Title: Trafficking protein particle complex subunit 2-like protein, putative (PF3D7_0816700) in Plasmodium falciparum

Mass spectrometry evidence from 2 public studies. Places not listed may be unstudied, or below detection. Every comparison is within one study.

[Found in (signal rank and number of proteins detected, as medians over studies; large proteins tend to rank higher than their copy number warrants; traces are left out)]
- cultured cells | no. 1800 of 4200 (1 study)
- gametocytes | no. 2000 of 4300 (1 study)
- asexual blood stage (Plasmodium falciparum with Homo sapiens) | no. 2800 of 5900 (1 study)